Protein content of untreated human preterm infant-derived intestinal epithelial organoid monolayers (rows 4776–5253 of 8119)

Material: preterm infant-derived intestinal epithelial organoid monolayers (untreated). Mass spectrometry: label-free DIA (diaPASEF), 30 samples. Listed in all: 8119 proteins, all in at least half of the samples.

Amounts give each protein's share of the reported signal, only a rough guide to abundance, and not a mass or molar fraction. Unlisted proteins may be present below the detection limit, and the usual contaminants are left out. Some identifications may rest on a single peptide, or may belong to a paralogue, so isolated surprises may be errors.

Ras-responsive element-binding protein 1 (RREB1): 15 ppm; Histone-lysine N-methyltransferase MECOM (MECOM): 15 ppm; Small integral membrane protein 20 (SMIM20): 15 ppm; Cartilage-associated protein (CRTAP): 15 ppm; Mitochondrial ubiquitin ligase activator of NFKB 1 (MUL1): 15 ppm; BRCA1-associated protein (BRAP): 15 ppm; AN1-type zinc finger protein 2B (ZFAND2B): 15 ppm; Iodotyrosine deiodinase 1 (IYD): 15 ppm; Arrestin domain-containing protein 1 (ARRDC1): 15 ppm; Transcriptional regulator QRICH1 (QRICH1): 15 ppm.
Microtubule-associated tumor suppressor 1 (MTUS1): 15 ppm; Mitogen-activated protein kinase 9 (MAPK9): 15 ppm; Complex I intermediate-associated protein 30, mitochondrial (NDUFAF1): 15 ppm; Mitochondrial calcium uniporter regulator 1 (MCUR1): 15 ppm; Mitochondrial nicotinamide adenine dinucleotide transporter SLC25A51 (SLC25A51): 15 ppm; Pre-mRNA-processing factor 17 (CDC40): 15 ppm; Membrane-bound glycerophospholipid O-acyltransferase 1 (MBOAT1): 15 ppm; 4-hydroxyphenylpyruvate dioxygenase-like protein (HPDL): 15 ppm; Aftiphilin (AFTPH): 15 ppm; Nucleoside diphosphate kinase 6 (NME6): 15 ppm.
mRNA-decapping enzyme 1A (DCP1A): 15 ppm; Prefoldin subunit 6 (PFDN6): 15 ppm; Tripartite motif-containing protein 26 (TRIM26): 15 ppm; Integrator complex subunit 11 (INTS11): 15 ppm; Large neutral amino acids transporter small subunit 2 (SLC7A8): 15 ppm; Tumor necrosis factor receptor superfamily member 21 (TNFRSF21): 15 ppm; Nostrin (NOSTRIN): 15 ppm; Protein O-glucosyltransferase 3 (POGLUT3): 15 ppm; Cytochrome P450 4F3 (CYP4F3): 15 ppm; GPI alpha-1,2-mannosyltransferase 3 (PIGB): 15 ppm.
Distal membrane-arm assembly complex protein 2 (DMAC2): 15 ppm; Syndetin (VPS50): 15 ppm; Transmembrane protein 230 (TMEM230): 15 ppm; ADP-ribose glycohydrolase OARD1 (OARD1): 15 ppm; Meprin A subunit beta (MEP1B): 15 ppm; Serine/threonine-protein kinase TBK1 (TBK1): 15 ppm; Upstream-binding protein 1 (UBP1): 15 ppm; Transcription factor 7-like 2 (TCF7L2): 15 ppm; BPTF-associated chromatin complex component 1 (BACC1): 15 ppm; PAX-interacting protein 1 (PAXIP1): 15 ppm.
TRAF-type zinc finger domain-containing protein 1 (TRAFD1): 15 ppm; MICOS complex subunit MIC25 (CHCHD6): 15 ppm; CLIP-associating protein 1 (CLASP1): 15 ppm; Germinal-center associated nuclear protein (MCM3AP): 15 ppm; Ankyrin repeat domain-containing protein 46 (ANKRD46): 15 ppm; Small ubiquitin-related modifier 2 (SUMO2): 15 ppm; Rho GTPase-activating protein 10 (ARHGAP10): 15 ppm; Mitochondrial outer membrane protein SLC25A46 (SLC25A46): 15 ppm; Semaphorin-3B (SEMA3B): 15 ppm; Glucosamine-6-phosphate deaminase 2 (GNPDA2): 15 ppm.
DNA-directed RNA polymerases I and III subunit RPAC1 (POLR1C): 15 ppm; Coiled-coil domain-containing protein 68 (CCDC68): 15 ppm; Ankyrin repeat and SAM domain-containing protein 1A (ANKS1A): 15 ppm; Trafficking protein particle complex subunit 9 (TRAPPC9): 15 ppm; Coiled-coil domain-containing protein 134 (CCDC134): 15 ppm; Cytochrome c oxidase copper chaperone (COX17): 15 ppm; Protein-associating with the carboxyl-terminal domain of ezrin (SCYL3): 15 ppm; COMM domain-containing protein 3 (COMMD3): 15 ppm; Polyhomeotic-like protein 2 (PHC2): 15 ppm; Solute carrier family 41 member 2 (SLC41A2): 15 ppm.
Telomerase-binding protein EST1A (SMG6): 15 ppm; GEM-interacting protein (GMIP): 15 ppm; Sphingolipid delta(4)-desaturase DES1 (DEGS1): 15 ppm; Ribosomal biogenesis protein LAS1L (LAS1L): 15 ppm; Transmembrane protein 9B (TMEM9B): 15 ppm; Low-density lipoprotein receptor-related protein 4 (LRP4): 15 ppm; Zinc finger FYVE domain-containing protein 16 (ZFYVE16): 15 ppm; Ribonuclease P protein subunit p20 (POP7): 15 ppm; Laminin subunit beta-2 (LAMB2): 15 ppm; A-kinase anchor protein 8-like (AKAP8L): 15 ppm.
Glycosaminoglycan xylosylkinase (FAM20B): 15 ppm; Phospholipid-transporting ATPase IH (ATP11A): 15 ppm; tRNA selenocysteine 1-associated protein 1 (TRNAU1AP): 15 ppm; ATP synthase F(0) complex subunit 8 (MT-ATP8): 15 ppm; Nonsense-mediated mRNA decay factor SMG7 (SMG7): 15 ppm; TAF6-like RNA polymerase II p300/CBP-associated factor-associated factor 65 kDa subunit 6L (TAF6L): 15 ppm; Transmembrane protein 184C (TMEM184C): 15 ppm; Probable ATP-dependent RNA helicase DDX60 (DDX60): 15 ppm; Transmembrane and coiled-coil domains protein 1 (TMCC1): 15 ppm; Toll-like receptor 3 (TLR3): 15 ppm.
Putative GTP-binding protein 6 (GTPBP6): 15 ppm; Nicotinamide/nicotinic acid mononucleotide adenylyltransferase 1 (NMNAT1): 15 ppm; Uncharacterized protein C6orf47 (C6orf47): 15 ppm; Rho guanine nucleotide exchange factor 11 (ARHGEF11): 15 ppm; Iron-sulfur cluster transfer protein NUBPL (NUBPL): 15 ppm; TBC1 domain family member 17 (TBC1D17): 15 ppm; StAR-related lipid transfer protein 4 (STARD4): 15 ppm; Ferric-chelate reductase 1 (FRRS1): 15 ppm; Serine/threonine-protein kinase 11-interacting protein (STK11IP): 15 ppm; BRCA2 and CDKN1A-interacting protein (BCCIP): 15 ppm.
MICAL-like protein 1 (MICALL1): 15 ppm; Kinesin-like protein KIF16B (KIF16B): 15 ppm; Single-stranded DNA-binding protein 3 (SSBP3): 15 ppm; Tax1-binding protein 1 (TAX1BP1): 15 ppm; Vitamin D3 receptor (VDR): 15 ppm; Ankyrin repeat domain-containing protein 13A (ANKRD13A): 15 ppm; Integrin beta-8 (ITGB8): 15 ppm; Cytochrome c oxidase assembly protein COX11, mitochondrial (COX11): 15 ppm; Gem-associated protein 5 (GEMIN5): 15 ppm; Rho GTPase-activating protein 5 (ARHGAP5): 15 ppm.
Phosphatidate phosphatase LPIN3 (LPIN3): 15 ppm; Retinaldehyde dehydrogenase 3 (ALDH1A3): 15 ppm; 3',5'-cyclic-AMP phosphodiesterase 4D (PDE4D): 14 ppm; FUN14 domain-containing protein 2 (FUNDC2): 14 ppm; Triple functional domain protein (TRIO): 14 ppm; Protein ZNRD2 (ZNRD2): 14 ppm; Phosphatidylinositol 4,5-bisphosphate 3-kinase catalytic subunit beta isoform (PIK3CB): 14 ppm; G-protein coupled receptor-associated protein LMBRD2 (LMBRD2): 14 ppm; Protein BRICK1 (BRK1): 14 ppm; Type-1 angiotensin II receptor-associated protein (AGTRAP): 14 ppm.
Caspase activity and apoptosis inhibitor 1 (CAAP1): 14 ppm; PHD finger protein 6 (PHF6): 14 ppm; Cell cycle progression protein 1 (CCPG1): 14 ppm; Dual serine/threonine and tyrosine protein kinase (DSTYK): 14 ppm; Syntaxin-17 (STX17): 14 ppm; E3 ubiquitin-protein ligase TRIM13 (TRIM13): 14 ppm; Cell division cycle protein 23 homolog (CDC23): 14 ppm; Merlin (NF2): 14 ppm; Claudin-12 (CLDN12): 14 ppm; TGF-beta-activated kinase 1 and MAP3K7-binding protein 1 (TAB1): 14 ppm.
Phosphorylase b kinase gamma catalytic chain, liver/testis isoform (PHKG2): 14 ppm; UPF0696 protein C11orf68 (C11orf68): 14 ppm; FAD synthase (FLAD1): 14 ppm; Opioid growth factor receptor (OGFR): 14 ppm; A-kinase anchor protein 10, mitochondrial (AKAP10): 14 ppm; Polycomb protein EED (EED): 14 ppm; Cdc42 effector protein 1 (CDC42EP1): 14 ppm; Palmitoyltransferase ZDHHC6 (ZDHHC6): 14 ppm; Exosome complex component RRP45 (EXOSC9): 14 ppm; Dynein light chain Tctex-type 3 (DYNLT3): 14 ppm.
pre-mRNA 3' end processing protein WDR33 (WDR33): 14 ppm; Proto-oncogene c-Rel (REL): 14 ppm; Mitochondrial basic amino acids transporter (SLC25A29): 14 ppm; Transmembrane protein 101 (TMEM101): 14 ppm; Protein Abitram (ABITRAM): 14 ppm; Inactive tyrosine-protein kinase transmembrane receptor ROR1 (ROR1): 14 ppm; GPI ethanolamine phosphate transferase 1 (PIGN): 14 ppm; Mitochondrial import inner membrane translocase subunit Tim17-B (TIMM17B): 14 ppm; rRNA methyltransferase 3, mitochondrial (MRM3): 14 ppm; Sorting nexin-33 (SNX33): 14 ppm.
Ubiquilin-4 (UBQLN4): 14 ppm; Arf-GAP with SH3 domain, ANK repeat and PH domain-containing protein 1 (ASAP1): 14 ppm; 3'-5' RNA helicase YTHDC2 (YTHDC2): 14 ppm; GATOR2 complex protein WDR24 (WDR24): 14 ppm; Bifunctional polynucleotide phosphatase/kinase (PNKP): 14 ppm; ATP-dependent RNA helicase DDX19B (DDX19B): 14 ppm; Catechol O-methyltransferase domain-containing protein 1 (COMTD1): 14 ppm; Mitogen-activated protein kinase kinase kinase 2 (MAP3K2): 14 ppm; Coronin-1A (CORO1A): 14 ppm; Transmembrane protein 198 (TMEM198): 14 ppm.
HMG domain-containing protein 4 (HMGXB4): 14 ppm; UDP-N-acetylglucosamine transferase subunit ALG14 (ALG14): 14 ppm; Rab proteins geranylgeranyltransferase component A 1 (CHM): 14 ppm; Zinc finger protein 148 (ZNF148): 14 ppm; Ribonuclease P protein subunit p25-like protein (RPP25L): 14 ppm; Cleavage and polyadenylation specificity factor subunit 4 (CPSF4): 14 ppm; Xaa-Pro aminopeptidase 3 (XPNPEP3): 14 ppm; Zinc finger and BTB domain-containing protein 7A (ZBTB7A): 14 ppm; DNA polymerase subunit gamma-1 (POLG): 14 ppm; Cell division cycle protein 16 homolog (CDC16): 14 ppm.
BOS complex subunit NOMO2 (NOMO2): 14 ppm; Nucleolar protein 9 (NOP9): 14 ppm; Vasculin-like protein 1 (GPBP1L1): 14 ppm; E3 ubiquitin-protein ligase makorin-2 (MKRN2): 14 ppm; 6-phosphofructo-2-kinase/fructose-2,6-bisphosphatase 3 (PFKFB3): 14 ppm; N-acetylglucosamine-1-phosphodiester alpha-N-acetylglucosaminidase (NAGPA): 14 ppm; Ribose-phosphate pyrophosphokinase 1 (PRPS1): 14 ppm; DNA replication licensing factor MCM5 (MCM5): 14 ppm; Tumor protein D53 (TPD52L1): 14 ppm; Biogenesis of lysosome-related organelles complex 1 subunit 4 (BLOC1S4): 14 ppm.
PH-interacting protein (PHIP): 14 ppm; 3 beta-hydroxysteroid dehydrogenase type 7 (HSD3B7): 14 ppm; Inhibitor of nuclear factor kappa-B kinase-interacting protein (IKBIP): 14 ppm; Myocyte-specific enhancer factor 2D (MEF2D): 14 ppm; NHS-like protein 1 (NHSL1): 14 ppm; PRELI domain-containing protein 1, mitochondrial (PRELID1): 14 ppm; DNA repair protein XRCC1 (XRCC1): 14 ppm; Exocyst complex component 3-like protein 4 (EXOC3L4): 14 ppm; Integrator complex subunit 7 (INTS7): 14 ppm; mRNA decay activator protein ZFP36L2 (ZFP36L2): 14 ppm.
Mucin-5B (MUC5B): 14 ppm; Galectin-related protein (LGALSL): 14 ppm; Exosome complex component RRP4 (EXOSC2): 14 ppm; Nuclease EXOG, mitochondrial (EXOG): 14 ppm; Gap junction beta-2 protein (GJB2): 14 ppm; Gamma-secretase subunit APH-1A (APH1A): 14 ppm; Dolichyl-diphosphooligosaccharide--protein glycosyltransferase subunit TMEM258 (TMEM258): 14 ppm; Kinesin-like protein KIF3A (KIF3A): 14 ppm; Plexin-A2 (PLXNA2): 14 ppm; Ubiquitin-like protein ISG15 (ISG15): 14 ppm.
Neurogenic locus notch homolog protein 2 (NOTCH2): 14 ppm; Vacuolar fusion protein MON1 homolog B (MON1B): 14 ppm; Pleckstrin homology domain-containing family S member 1 (PLEKHS1): 14 ppm; CMP-sialic acid transporter (SLC35A1): 14 ppm; Peptidyl-prolyl cis-trans isomerase-like 4 (PPIL4): 14 ppm; Complex I assembly factor TIMMDC1, mitochondrial (TIMMDC1): 14 ppm; Ribosomal protein S6 kinase alpha-4 (RPS6KA4): 14 ppm; Transmembrane protein 53 (TMEM53): 14 ppm; Mesoderm induction early response protein 1 (MIER1): 14 ppm; C1q-related factor (C1QL1): 14 ppm.
Receptor-type tyrosine-protein phosphatase gamma (PTPRG): 14 ppm; Nucleoside diphosphate-linked moiety X motif 6 (NUDT6): 14 ppm; Cytochrome c oxidase assembly protein COX14 (COX14): 14 ppm; Ganglioside-induced differentiation-associated protein 1 (GDAP1): 14 ppm; RNA-binding protein 34 (RBM34): 14 ppm; Mediator of RNA polymerase II transcription subunit 17 (MED17): 14 ppm; TSC22 domain family protein 2 (TSC22D2): 14 ppm; DDB1- and CUL4-associated factor 1 (DCAF1): 14 ppm; Midkine (MDK): 14 ppm; Trehalase (TREH): 14 ppm.
Nucleolar and coiled-body phosphoprotein 1 (NOLC1): 14 ppm; Proton-coupled zinc antiporter SLC30A5 (SLC30A5): 14 ppm; UDP-glucuronosyltransferase 2B15 (UGT2B15): 14 ppm; Protein turtle homolog A (IGSF9): 14 ppm; Growth factor receptor-bound protein 7 (GRB7): 14 ppm; NFX1-type zinc finger-containing protein 1 (ZNFX1): 14 ppm; GTP-binding protein 2 (GTPBP2): 14 ppm; RNA binding protein fox-1 homolog 2 (RBFOX2): 14 ppm; Protein virilizer homolog (VIRMA): 14 ppm; Hyccin 2 (HYCC2): 14 ppm.
Endothelial protein C receptor (PROCR): 14 ppm; pre-rRNA 2'-O-ribose RNA methyltransferase FTSJ3 (FTSJ3): 14 ppm; Mitochondrial S-adenosylmethionine carrier protein (SLC25A26): 14 ppm; Bis(5'-adenosyl)-triphosphatase (FHIT): 14 ppm; Caskin-2 (CASKIN2): 14 ppm; DnaJ homolog subfamily C member 21 (DNAJC21): 14 ppm; Syntaxin-16 (STX16): 14 ppm; Probable RNA-binding protein EIF1AD (EIF1AD): 14 ppm; Transmembrane protein 35B (TMEM35B): 14 ppm; 3-hydroxyanthranilate 3,4-dioxygenase (HAAO): 14 ppm.
Coiled-coil domain-containing protein 186 (CCDC186): 14 ppm; Nonsense-mediated mRNA decay factor SMG5 (SMG5): 14 ppm; Serine/threonine-protein kinase WNK2 (WNK2): 13 ppm; Bromodomain-containing protein 3 (BRD3): 13 ppm; Metalloproteinase inhibitor 1 (TIMP1): 13 ppm; Rho GTPase-activating protein 42 (ARHGAP42): 13 ppm; Induced myeloid leukemia cell differentiation protein Mcl-1 (MCL1): 13 ppm; 2-5A-dependent ribonuclease (RNASEL): 13 ppm; Bone morphogenetic protein receptor type-2 (BMPR2): 13 ppm; Mpv17-like protein (MPV17L): 13 ppm.
Solute carrier organic anion transporter family member 2B1 (SLCO2B1): 13 ppm; Angiomotin-like protein 1 (AMOTL1): 13 ppm; Transmembrane protein 82 (TMEM82): 13 ppm; Folliculin (FLCN): 13 ppm; COMM domain-containing protein 4 (COMMD4): 13 ppm; Copper-transporting ATPase 1 (ATP7A): 13 ppm; Calcineurin B homologous protein 3 (TESC): 13 ppm; IQ motif and SEC7 domain-containing protein 2 (IQSEC2): 13 ppm; AMSH-like protease (STAMBPL1): 13 ppm; 3-hydroxy-3-methylglutaryl-coenzyme A reductase (HMGCR): 13 ppm.
N-acetylglucosamine-1-phosphotransferase subunits alpha/beta (GNPTAB): 13 ppm; Endoribonuclease YbeY (YBEY): 13 ppm; A-kinase anchor protein 7 isoform gamma (AKAP7): 13 ppm; Msx2-interacting protein (SPEN): 13 ppm; Ras-related protein Rap-2c (RAP2C): 13 ppm; E3 ubiquitin-protein ligase UHRF2 (UHRF2): 13 ppm; Segment polarity protein dishevelled homolog DVL-3 (DVL3): 13 ppm; Inositol hexakisphosphate and diphosphoinositol-pentakisphosphate kinase 2 (PPIP5K2): 13 ppm; Pre-mRNA-splicing regulator WTAP (WTAP): 13 ppm; COP9 signalosome complex subunit 7a (COPS7A): 13 ppm.
Ligand-dependent corepressor (LCOR): 13 ppm; ATP-dependent RNA helicase DDX51 (DDX51): 13 ppm; Transmembrane protein 168 (TMEM168): 13 ppm; Vacuolar protein sorting-associated protein 37A (VPS37A): 13 ppm; E3 ubiquitin-protein ligase KCMF1 (KCMF1): 13 ppm; Mitochondrial genome maintenance exonuclease 1 (MGME1): 13 ppm; Peptide-N(4)-(N-acetyl-beta-glucosaminyl)asparagine amidase (NGLY1): 13 ppm; Ubiquitin conjugation factor E4 B (UBE4B): 13 ppm; NIPA-like protein 3 (NIPAL3): 13 ppm; Arylacetamide deacetylase (AADAC): 13 ppm.
Deoxyribonuclease TATDN1 (TATDN1): 13 ppm; tRNA (guanine-N(7)-)-methyltransferase (METTL1): 13 ppm; Interferon-induced protein with tetratricopeptide repeats 5 (IFIT5): 13 ppm; Keratinocyte differentiation factor 1 (KDF1): 13 ppm; DNA replication licensing factor MCM3 (MCM3): 13 ppm; ATPase family gene 2 protein homolog B (AFG2B): 13 ppm; Ribosomal protein uL30-like (RPL7L1): 13 ppm; Low-density lipoprotein receptor-related protein 5 (LRP5): 13 ppm; Serine/threonine-protein phosphatase 6 regulatory ankyrin repeat subunit A (ANKRD28): 13 ppm; Ganglioside-induced differentiation-associated protein 2 (GDAP2): 13 ppm.
Ran-binding protein 9 (RANBP9): 13 ppm; E3 ubiquitin-protein ligase RNF167 (RNF167): 13 ppm; High mobility group protein 20A (HMG20A): 13 ppm; Protein TMED8 (TMED8): 13 ppm; Histone acetyltransferase p300 (EP300): 13 ppm; Unconventional myosin-XIX (MYO19): 13 ppm; Cancer-related nucleoside-triphosphatase (NTPCR): 13 ppm; Exopolyphosphatase PRUNE1 (PRUNE1): 13 ppm; Receptor-type tyrosine-protein phosphatase epsilon (PTPRE): 13 ppm; Protein RUFY3 (RUFY3): 13 ppm.
Spatacsin (SPG11): 13 ppm; Pre-mRNA-splicing factor 38A (PRPF38A): 13 ppm; Polynucleotide 5'-hydroxyl-kinase NOL9 (NOL9): 13 ppm; Cyclin-dependent kinase 6 (CDK6): 13 ppm; Transmembrane anterior posterior transformation protein 1 homolog (TAPT1): 13 ppm; Keratinocyte-associated transmembrane protein 2 (KCT2): 13 ppm; Solute carrier family 35 member B1 (SLC35B1): 13 ppm; Cytoplasmic tRNA 2-thiolation protein 2 (CTU2): 13 ppm; Ras-related protein Rab-27A (RAB27A): 13 ppm; Kallikrein-10 (KLK10): 13 ppm.
Pantothenate kinase 1 (PANK1): 13 ppm; Nuclear receptor-binding protein 2 (NRBP2): 13 ppm; Nuclear transcription factor Y subunit gamma (NFYC): 13 ppm; Splicing factor 3B subunit 5 (SF3B5): 13 ppm; Bridge-like lipid transfer protein family member 2 (BLTP2): 13 ppm; Glutamate-rich WD repeat-containing protein 1 (GRWD1): 13 ppm; Target of rapamycin complex subunit LST8 (MLST8): 13 ppm; Transcription regulator protein BACH1 (BACH1): 13 ppm; Wings apart-like protein homolog (WAPL): 13 ppm; BTB/POZ domain-containing protein KCTD3 (KCTD3): 13 ppm.
ATP-dependent RNA helicase DHX8 (DHX8): 13 ppm; Complex I assembly factor TMEM126B, mitochondrial (TMEM126B): 13 ppm; COMM domain-containing protein 9 (COMMD9): 13 ppm; Signal transducer and activator of transcription 2 (STAT2): 13 ppm; Ribosomal RNA-processing protein 8 (RRP8): 13 ppm; Lipase maturation factor 1 (LMF1): 13 ppm; Protein MAK16 homolog (MAK16): 13 ppm; Mitotic spindle assembly checkpoint protein MAD1 (MAD1L1): 13 ppm; RNA-binding protein 12B (RBM12B): 13 ppm; Glypican-4 (GPC4): 13 ppm.
ETS domain-containing transcription factor ERF (ERF): 13 ppm; SH2 domain-containing protein 3A (SH2D3A): 13 ppm; Pirin (PIR): 13 ppm; G1/S-specific cyclin-D3 (CCND3): 13 ppm; Sodium bicarbonate cotransporter 3 (SLC4A7): 13 ppm; Chloride channel protein 2 (CLCN2): 13 ppm; WD repeat-containing protein 55 (WDR55): 13 ppm; RNA guanine-N7 methyltransferase activating subunit (RAMAC): 13 ppm; MAP kinase-activated protein kinase 2 (MAPKAPK2): 13 ppm; Rho GTPase-activating protein 45 (ARHGAP45): 13 ppm.
Adenylate cyclase type 6 (ADCY6): 13 ppm; Transmembrane and coiled-coil domain-containing protein 3 (TMCO3): 13 ppm; Thrombospondin-1 (THBS1): 13 ppm; Inositol hexakisphosphate kinase 1 (IP6K1): 13 ppm; DnaJ homolog subfamily C member 9 (DNAJC9): 13 ppm; Segment polarity protein dishevelled homolog DVL-2 (DVL2): 13 ppm; Aflatoxin B1 aldehyde reductase member 4 (AKR7L): 13 ppm; L-aminoadipate-semialdehyde dehydrogenase-phosphopantetheinyl transferase (AASDHPPT): 13 ppm; Rho GDP-dissociation inhibitor 2 (ARHGDIB): 13 ppm; Ectonucleoside triphosphate diphosphohydrolase 4 (ENTPD4): 13 ppm.
Ephrin-A2 (EFNA2): 13 ppm; Mitochondrial enolase superfamily member 1 (ENOSF1): 13 ppm; Ribosome biogenesis protein NSA2 homolog (NSA2): 13 ppm; G protein-coupled receptor kinase 3 (GRK3): 13 ppm; Molybdate-anion transporter (MFSD5): 13 ppm; KIF-binding protein (KIFBP): 13 ppm; Rhophilin-1 (RHPN1): 13 ppm; BAR/IMD domain-containing adapter protein 2-like 2 (BAIAP2L2): 13 ppm; Ubiquitin-associated domain-containing protein 1 (UBAC1): 13 ppm; Serine/threonine-protein phosphatase 2A 55 kDa regulatory subunit B delta isoform (PPP2R2D): 12 ppm.
Thymidine kinase 2, mitochondrial (TK2): 12 ppm; Uncharacterized aarF domain-containing protein kinase 5 (ADCK5): 12 ppm; RNA polymerase II subunit A C-terminal domain phosphatase (CTDP1): 12 ppm; DnaJ homolog subfamily B member 14 (DNAJB14): 12 ppm; Refilin-A (RFLNA): 12 ppm; Telomerase RNA component interacting RNase (TRIR): 12 ppm; TM2 domain-containing protein 3 (TM2D3): 12 ppm; Alpha-L-iduronidase (IDUA): 12 ppm; Tubulin-specific chaperone D (TBCD): 12 ppm; F-box/LRR-repeat protein 20 (FBXL20): 12 ppm.
UBX domain-containing protein 7 (UBXN7): 12 ppm; Tumor necrosis factor receptor superfamily member 6 (FAS): 12 ppm; BTB/POZ domain-containing protein 9 (BTBD9): 12 ppm; Arf-GAP domain and FG repeat-containing protein 2 (AGFG2): 12 ppm; Steryl-sulfatase (STS): 12 ppm; Vacuolar fusion protein MON1 homolog A (MON1A): 12 ppm; Ataxin-10 (ATXN10): 12 ppm; TNF receptor-associated factor 6 (TRAF6): 12 ppm; C-X-C motif chemokine 16 (CXCL16): 12 ppm; Leucine-rich repeat-containing G-protein coupled receptor 4 (LGR4): 12 ppm.
Phosphatidylinositide phosphatase SAC2 (INPP5F): 12 ppm; Syntaxin-binding protein 4 (STXBP4): 12 ppm; Bcl2-associated agonist of cell death (BAD): 12 ppm; BLOC-1-related complex subunit 5 (BORCS5): 12 ppm; PALM2-AKAP2 fusion protein (PALM2AKAP2): 12 ppm; Protein FRG1 (FRG1): 12 ppm; Inactive tyrosine-protein kinase 7 (PTK7): 12 ppm; DDB1- and CUL4-associated factor 11 (DCAF11): 12 ppm; Vesicle transport protein SFT2C (SFT2D3): 12 ppm; Trinucleotide repeat-containing gene 18 protein (TNRC18): 12 ppm.
Glucose 1,6-bisphosphate synthase (PGM2L1): 12 ppm; DIS3-like exonuclease 2 (DIS3L2): 12 ppm; Deoxynucleotidyltransferase terminal-interacting protein 1 (DNTTIP1): 12 ppm; [Pyruvate dehydrogenase (acetyl-transferring)] kinase isozyme 2, mitochondrial (PDK2): 12 ppm; Uncharacterized protein C1orf226 (C1orf226): 12 ppm; FHF complex subunit HOOK interacting protein 2A (FHIP2A): 12 ppm; Protein Daple (CCDC88C): 12 ppm; DNA polymerase epsilon subunit 3 (POLE3): 12 ppm; Triacylglycerol hydrolase DDHD2 (DDHD2): 12 ppm; DNA polymerase subunit gamma-2 (POLG2): 12 ppm.
Mitogen-activated protein kinase kinase kinase kinase 5 (MAP4K5): 12 ppm; GRB2-associated-binding protein 1 (GAB1): 12 ppm; Cerebral cavernous malformations 2 protein (CCM2): 12 ppm; Cohesin subunit SA-1 (STAG1): 12 ppm; Uncharacterized protein CXorf38 (CXorf38): 12 ppm; Golgi SNAP receptor complex member 2 (GOSR2): 12 ppm; Periodic tryptophan protein 1 homolog (PWP1): 12 ppm; Electron transfer flavoprotein regulatory factor 1 (ETFRF1): 12 ppm; Transducin beta-like protein 3 (TBL3): 12 ppm; Cytochrome c oxidase assembly protein COX19 (COX19): 12 ppm.
RNA-binding protein 28 (RBM28): 12 ppm; E3 ubiquitin-protein ligase MARCHF6 (MARCHF6): 12 ppm; NF-kappa-B essential modulator (IKBKG): 12 ppm; Forkhead box protein K1 (FOXK1): 12 ppm; Patatin-like phospholipase domain-containing protein 4 (PNPLA4): 12 ppm; Trinucleotide repeat-containing gene 6B protein (TNRC6B): 12 ppm; Signal transducer and activator of transcription 5B (STAT5B): 12 ppm; Pericentriolar material 1 protein (PCM1): 12 ppm; Pleckstrin homology-like domain family A member 3 (PHLDA3): 12 ppm; Phosphomannomutase 1 (PMM1): 12 ppm.
Glomulin (GLMN): 12 ppm; Protein diaphanous homolog 2 (DIAPH2): 12 ppm; RNA-binding protein 5 (RBM5): 12 ppm; Fructosamine-3-kinase (FN3K): 12 ppm; Dynein axonemal assembly factor 5 (DNAAF5): 12 ppm; Glycerol-3-phosphate acyltransferase 4 (GPAT4): 12 ppm; Ras-related protein Rab-23 (RAB23): 12 ppm; DNA excision repair protein ERCC-5 (ERCC5): 12 ppm; Protein phosphatase 1 regulatory subunit 3D (PPP1R3D): 12 ppm; Breast cancer anti-estrogen resistance protein 3 (BCAR3): 12 ppm.
NADH-ubiquinone oxidoreductase chain 3 (MT-ND3): 12 ppm; Probable aminopeptidase NPEPL1 (NPEPL1): 12 ppm; Biotin--protein ligase (HLCS): 12 ppm; ORM1-like protein 2 (ORMDL2): 12 ppm; PRKCA-binding protein (PICK1): 12 ppm; NEDD4-like E3 ubiquitin-protein ligase WWP2 (WWP2): 12 ppm; Transmembrane protein 102 (TMEM102): 12 ppm; Neogenin (NEO1): 12 ppm; Solute carrier family 2, facilitated glucose transporter member 2 (SLC2A2): 12 ppm; Polyisoprenoid diphosphate/phosphate phosphohydrolase PLPP6 (PLPP6): 12 ppm.
Tubulin-specific chaperone E (TBCE): 12 ppm; Solute carrier family 35 member F6 (SLC35F6): 12 ppm; ADP-ribosylation factor-like protein 5B (ARL5B): 12 ppm; U3 small nucleolar RNA-associated protein 6 homolog (UTP6): 12 ppm; WD repeat-containing protein 43 (WDR43): 12 ppm; Protein unc-13 homolog D (UNC13D): 12 ppm; Transmembrane protein 54 (TMEM54): 12 ppm; Cyclin-dependent kinase 16 (CDK16): 12 ppm; Zinc finger FYVE domain-containing protein 1 (ZFYVE1): 12 ppm; Monocarboxylate transporter 6 (SLC16A5): 12 ppm.
Copper homeostasis protein cutC homolog (CUTC): 12 ppm; Pachytene checkpoint protein 2 homolog (TRIP13): 12 ppm; A-kinase anchor protein 17A (AKAP17A): 12 ppm; Modulator of macroautophagy TMEM150B (TMEM150B): 12 ppm; Tumor necrosis factor receptor superfamily member 10B (TNFRSF10B): 12 ppm; Protein GPR107 (GPR107): 12 ppm; Pre-rRNA-processing protein TSR2 homolog (TSR2): 12 ppm; Chromatin accessibility complex protein 1 (CHRAC1): 12 ppm; 7SK snRNA methylphosphate capping enzyme (MEPCE): 12 ppm; Endoribonuclease Dicer (DICER1): 12 ppm.
Glutamyl-tRNA(Gln) amidotransferase subunit B, mitochondrial (GATB): 12 ppm; Chromodomain-helicase-DNA-binding protein 3 (CHD3): 12 ppm; Pleckstrin homology domain-containing family G member 6 (PLEKHG6): 12 ppm; E3 SUMO-protein ligase PIAS1 (PIAS1): 12 ppm; Dihydrofolate reductase (DHFR): 12 ppm; Receptor expression-enhancing protein 4 (REEP4): 12 ppm; E3 ubiquitin-protein ligase Hakai (CBLL1): 12 ppm; DmX-like protein 1 (DMXL1): 12 ppm; Mesoderm-specific transcript homolog protein (MEST): 12 ppm; S1 RNA-binding domain-containing protein 1 (SRBD1): 12 ppm.
Metaxin-3 (MTX3): 12 ppm; Guided entry of tail-anchored proteins factor CAMLG (CAMLG): 12 ppm; Mitochondrial import inner membrane translocase subunit Tim8 B (TIMM8B): 12 ppm; Selenide, water dikinase 2 (SEPHS2): 12 ppm; Integrator complex subunit 2 (INTS2): 12 ppm; Phosphatidylinositol-3,5-bisphosphate 3-phosphatase MTMR14 (MTMR14): 12 ppm; N-alpha-acetyltransferase 16, NatA auxiliary subunit (NAA16): 12 ppm; Ankyrin repeat and BTB/POZ domain-containing protein 2 (ABTB2): 12 ppm; Pre-mRNA-processing factor 39 (PRPF39): 12 ppm; Mitochondrial fission regulator 1-like (MTFR1L): 12 ppm.
Double-stranded RNA-binding protein Staufen homolog 2 (STAU2): 12 ppm; Centrosomal protein 43 (CEP43): 12 ppm; Zinc finger SWIM domain-containing protein 8 (ZSWIM8): 12 ppm; BLOC-1-related complex subunit 7 (BORCS7): 12 ppm; Breakpoint cluster region protein (BCR): 12 ppm; Ethanolamine kinase 1 (ETNK1): 12 ppm; Rho GTPase-activating protein 8 (ARHGAP8): 12 ppm; Transcriptional repressor protein YY1 (YY1): 12 ppm.